**MRPL28 (Large ribosomal subunit protein mL40) in Saccharomyces cerevisiae [P36527]**

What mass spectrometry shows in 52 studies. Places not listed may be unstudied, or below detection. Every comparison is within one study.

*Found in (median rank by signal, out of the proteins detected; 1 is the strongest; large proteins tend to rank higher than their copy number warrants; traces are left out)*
cultured cells [#1600 of 3600 (42 studies, middle half 1200 to 2100)]

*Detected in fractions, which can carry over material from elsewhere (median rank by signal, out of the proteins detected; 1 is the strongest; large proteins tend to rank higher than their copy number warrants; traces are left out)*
cultured cells, mitochondria [#370 of 2700 (6 studies, 130 to 780)]
cultured cells, 3,000 g pellet [#920 of 3900 (1 study)]
cultured cells, nucleus [#900 of 3300 (1 study)]
cultured cells, 1,000 g pellet [#1100 of 3900 (1 study)]

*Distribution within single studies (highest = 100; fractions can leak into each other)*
fractions of cultured cells: 3,000 g pellet 100, 1,000 g pellet 86, 6,000 g pellet 19

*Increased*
chromatin fraction of alpha-factor G1-arrested Saccharomyces cerevisiae cells; Zeocin vs untreated, in wild-type cells: 1.3× (n=3)
Saccharomyces cerevisiae cells; ethanol vs glucose as carbon source, wild type: quantified only in WT ethanol (n=4)

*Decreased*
Saccharomyces cerevisiae chemostat cultures at dilution rate 0.2 per hour; nitrogen limitation (C/N 30) vs carbon limitation: 1.5× (n=2)
Saccharomyces cerevisiae chemostat cultures at dilution rate 0.2 per hour; nitrogen limitation (C/N 50) vs carbon limitation: 2× (n=2)
diploid SK1 budding yeast cells; 10 h vs 0 h in sporulation medium: 1.9× (n=3)
mitochondria isolated from Saccharomyces cerevisiae YPH499 cells; 37 °C vs 23 °C in wild type: 1.7× (n=4)

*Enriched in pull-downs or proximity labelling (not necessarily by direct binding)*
anti-HA pull-downs from Saccharomyces cerevisiae cell lysates; HA-PUB1 WT pull-down vs background control pull-down: 90× (n=5)
anti-HA pull-downs from Saccharomyces cerevisiae cell lysates; HA-PUB1 mutant N pull-down vs background control pull-down: 7.5× (n=5)
TAP pull-downs from Saccharomyces cerevisiae BY4741 cells grown in YPD; Prp43-TAP pull-down vs untagged control pull-down: quantified only in Prp43-TAP (n=4)
anti-FLAG pull-downs from Saccharomyces cerevisiae cells; FLAG-tagged Jlp2 pull-down vs HA-tagged Jlp2 control: 17× (n=4)